## Elongation factor G (fusA), Citrobacter rodentium [D2TMG0]

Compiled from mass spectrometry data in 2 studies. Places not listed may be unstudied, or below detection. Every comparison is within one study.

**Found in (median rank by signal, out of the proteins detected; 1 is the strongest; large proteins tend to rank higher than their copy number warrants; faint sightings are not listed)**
- colon epithelium (Mus musculus with Citrobacter rodentium)	#2700 of 6300 (1 study)

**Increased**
- wild-type C. rodentium-attached cells (6 dpi) vs uninfected, in EpCAM+ colonic epithelial cells sorted from distal colon of C57BL/6 mice: 18× (n=3)
- CRM12 C. rodentium-attached cells (6 dpi) vs uninfected, in EpCAM+ colonic epithelial cells sorted from distal colon of C57BL/6 mice: 6.1× (n=3)
- C. rodentium-attached vs non-attached cells, wild-type infection at 6 dpi, in EpCAM+ colonic epithelial cells sorted from distal colon of C57BL/6 mice: 11× (n=3)
- C. rodentium-attached vs non-attached cells, CRM12 infection at 6 dpi, in EpCAM+ colonic epithelial cells sorted from distal colon of C57BL/6 mice: 3.7× (n=3)